# Homo sapiens FGFR3 Fibroblast growth factor receptor 3

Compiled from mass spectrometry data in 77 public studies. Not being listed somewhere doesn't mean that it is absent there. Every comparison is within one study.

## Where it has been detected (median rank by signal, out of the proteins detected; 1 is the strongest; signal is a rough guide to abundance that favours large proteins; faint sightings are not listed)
- cerebrospinal fluid | rank 510 of 1100 (10 studies, middle half 440 to 570)
- temporal lobe | rank 940 of 3800 (1 study)
- occipital cortex | rank 980 of 3800 (1 study)
- urine | rank 820 of 2200 (3 studies, 730 to 1400)
- OPM-2 cells | rank 1600 of 8100 (1 study)
- parietal cortex | rank 1200 of 3700 (1 study)
- appendix | rank 1200 of 2000 (1 study)
- tonsil | rank 1400 of 2200 (1 study)
- medulla oblongata | rank 1800 of 2900 (1 study)
- brain | rank 2100 of 3800 (1 study)
- temporal cortex | rank 2500 of 5300 (1 study)
- NCI-H929 cells | rank 3100 of 8500 (1 study)
- hippocampus | rank 2600 of 5300 (1 study)
- prefrontal cortex | rank 3300 of 8500 (1 study)
- trophectoderm-like cells | rank 3500 of 8600 (1 study)
- frontal cortex | rank 3100 of 5300 (2 studies, 1800 to 4400)
- MCF10A cells | rank 3500 of 6300 (1 study)
- dentate gyrus | rank 3100 of 4900 (1 study)
- induced pluripotent stem cells | rank 4000 of 8000 (2 studies, 3200 to 4800)
- skin | rank 3200 of 5200 (1 study)
- glioma stem cells | rank 3800 of 7000 (1 study)
- pancreatic cancer cells | rank 3700 of 6300 (1 study)
- HepG2 cells | rank 4200 of 7700 (4 studies, 3000 to 5300)
- head and neck squamous cell carcinoma tumor | rank 4600 of 9200 (1 study)
- neural progenitor cells | rank 4200 of 7500 (2 studies, 4000 to 4400)
- Huh7 cells | rank 4700 of 9000 (4 studies, 4500 to 5000)
- CA1 region of hippocampus | rank 3700 of 5300 (1 study)
- cerebral organoids | rank 4400 of 7700 (2 studies, 3700 to 5200)
- iPSC-derived neuronal cells | rank 4500 of 7600 (1 study)
- HEK293 cells | rank 4700 of 8500 (2 studies, 4100 to 5300)
- BT-549 cells | rank 4500 of 7000 (1 study)
- N/TERT-1 keratinocytes | rank 4700 of 6900 (1 study)
- HEK293T cells | rank 5100 of 7800 (3 studies, 1400 to 6100)
- Flp-In T-REx 293 cells | rank 5300 of 8300 (1 study)
- COR-L24 cells | rank 5700 of 8500 (1 study)

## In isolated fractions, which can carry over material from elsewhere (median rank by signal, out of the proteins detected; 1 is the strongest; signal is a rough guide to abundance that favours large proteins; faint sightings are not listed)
- T128 cells, cell surface | rank 400 of 2800 (1 study)
- cerebrospinal fluid, bead-enriched fraction | rank 330 of 1500 (1 study)
- nasal epithelial cells, mucus | rank 680 of 4000 (1 study)
- bronchial epithelial cells, mucus | rank 720 of 4000 (1 study)
- N/TERT keratinocytes, cell surface | rank 630 of 2800 (1 study)
- HEK293T cells, extracellular vesicles | rank 620 of 2500 (1 study)
- HEK293T cells, microsomes | rank 1200 of 5600 (1 study)

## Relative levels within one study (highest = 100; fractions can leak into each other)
- CAL-51 cells 100, HCC1419 cells 79, MCF7 cells 68, T47D cells 47, down to SUM149PT cells 18
- SUM185PE cells 100, HCC1937 cells 14, BT-549 cells 9, HCC2157 cells 8, down to MDA-MB-231 cells 7
- fractions of HEK293T cells: whole 100, microsomes 70, REEP5-positive ER membrane vesicles 33
- fractions of HEK293T cells: whole 100, microsomes 82, SEC61b-positive ER membrane vesicles 31

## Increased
- gefitinib (48 h) vs untreated, both with control siRNA — human A431 epidermoid carcinoma cells — 1.3× (n=3)
- gefitinib (48 h) vs untreated, both with BCL6 siRNA — human A431 epidermoid carcinoma cells — 1.4× (n=3)
- microsatellite stable colorectal cancer vs healthy colon — newly synthesized secreted proteins in culture medium of patient-derived colon organoids — 110× (n=3)
- 14 days of differentiation (PBS) vs undifferentiated — human neural stem cells differentiated in culture for 14 days vs human neural stem cells in culture — 3.3× (n=3)
- LYSET knockout vs wild type — lysosomes purified from human HEK293T cells — 9.7× (n=3)
- 10 mM FAC vs untreated — human Huh7 hepatoma cells — 2.1× (n=4)
- 10 mM FAC with copper vs untreated — human Huh7 hepatoma cells — 2× (n=4)
- day 9 of differentiation vs day 0 iPSCs — human Ff-I01 iPSCs differentiated into hepatocyte-like cells in 2D culture — 1.8× (n=3)
- day 11 of differentiation vs day 0 iPSCs — human Ff-I01 iPSCs differentiated into hepatocyte-like cells in 2D culture — 3.7× (n=3)
- day 13 of differentiation vs day 0 iPSCs — human Ff-I01 iPSCs differentiated into hepatocyte-like cells in 2D culture — 3.4× (n=3)
- MYLIP knockdown vs non-targeting control — lysosomes isolated by Lyso-IP from human K562 CRISPRi cells (total lysosomal extract) — 1.6× (n=3)
- ATP6V1E1 knockdown vs non-targeting control — lysosomes isolated by Lyso-IP from human K562 CRISPRi cells (total lysosomal extract) — 3.7× (n=3)
- squamous cell carcinoma vs adenocarcinoma — early-stage non-small cell lung cancer tumours — 2× (n=32)
- palbociclib (7 days) vs DMSO, in serum-containing medium — human MDA-MB-231 breast cancer cells — 1.4× (n=2)
- BCL2 inhibitor (72 h) vs DMSO — human high-grade serous ovarian cancer cells — 1.9× (n=3)
- day 59 duct-like organoids vs day 13 pancreatic progenitors — pancreatic cells differentiated in vitro from human embryonic stem cell line HUES8 — 1.7× (n=3)

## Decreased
- SARS-CoV-2 infection (24 h) vs mock — human Calu-3 cells — 1.6× (n=3)
- alpha variant SARS-CoV-2 (7 days) vs not infected — human Calu-3 lung adenocarcinoma cells — 1.4× (n=3)
- hypoxia (1% O2, 1 week) vs normoxia (21% O2) — human HEK293 wild-type cells — 1.9× (n=3)
- doxycycline-induced SPG7 E409Q vs uninduced (DMSO) — human HEK cells with inducible His-tagged SPG7 — 2× (n=5)
- day 17 of differentiation vs day 0 iPSCs — human Ff-I01 iPSCs differentiated into hepatocyte-like cells in 2D culture — 1.9× (n=2)
- day 21 of differentiation vs day 0 iPSCs — human Ff-I01 iPSCs differentiated into hepatocyte-like cells in 2D culture — 1.6× (n=3)
- IFN-γ (24 h) vs no IFN-γ, both with PTP4A1 siRNA — human NCI-H1944 lung adenocarcinoma cells — 1.7× (n=3)
- IFN-γ (48 h) vs no IFN-γ, both with PTP4A1 siRNA — human NCI-H1944 lung adenocarcinoma cells — 1.5× (n=3)
- Sertoli cell only syndrome vs obstructive azoospermia with normal spermatogenesis — formalin-fixed paraffin-embedded testis biopsies from men with azoospermia — 1.6× (n=9)
- 2% DMSO vs N2B27 medium without DMSO — human naive pluripotent stem cells differentiated in 2D culture toward trophectoderm — 1.6×

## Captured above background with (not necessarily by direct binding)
- wild-type envelope pull-down vs control pull-down — anti-FLAG pull-downs from human Huh7 cells expressing FLAG-tagged dengue virus envelope protein — quantified only in Huh7 WT E (n=3)
- E273T envelope pull-down vs control pull-down — anti-FLAG pull-downs from human Huh7 cells expressing FLAG-tagged dengue virus envelope protein — quantified only in Huh7 E273T (n=3)

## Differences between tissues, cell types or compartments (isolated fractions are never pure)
- extracellular vesicles vs input CSF — Homo sapiens cerebrospinal fluid — 5.1× lower (n=2, technical repeats)
- microsomes vs cell lysate — human HEK293T cells expressing cleavable epitope-tagged REEP5 — 1.5× lower (n=3)
- HepG2 cells vs PH5CH hepatocytes — Homo sapiens — 15× higher (n=3)
- nucleus vs whole cell input — human neural stem cells — 1.8× higher (n=4)
- nucleus vs cytosol — human neural stem cells — 2.1× higher (n=4)

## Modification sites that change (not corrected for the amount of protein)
- S408 phosphorylation (P22607): 10% serum (10 min) vs untreated — human HaCaT cells — 16× lower (n=4)
- S408 phosphorylation (P22607): 1 day vs 0 min of differentiation — human pluripotent stem cells differentiating into cerebral organoids — 1.6× lower (n=4)
- S408 phosphorylation (P22607): 4 days vs 0 min of differentiation — human pluripotent stem cells differentiating into cerebral organoids — 2.2× lower (n=4)
- S408 phosphorylation (P22607): 8 days vs 0 min of differentiation — human pluripotent stem cells differentiating into cerebral organoids — 1.5× lower (n=4)
- S444 phosphorylation (P22607): 10% serum (10 min) vs untreated — human BT-474 cells — 2.5× higher (n=4)
- S444 phosphorylation (P22607): vvDD-IL2 vaccinia virus infection vs mock — human PANC-1 pancreatic carcinoma cells — 1.4× higher (n=4)
- S444 and/or S445 phosphorylation (P22607): cisplatin for 24 h vs untreated, V5 control cells — human OVCAR5 ovarian cancer cells — 2.2× higher (n=4)
- S444 and/or S445 phosphorylation (P22607): cisplatin for 24 h vs untreated, V5-CT45 cells — human OVCAR5 ovarian cancer cells — 2× higher (n=4)
- S445 phosphorylation (P22607): 10% serum (10 min) vs untreated — human BT-474 cells — 2.5× higher (n=4)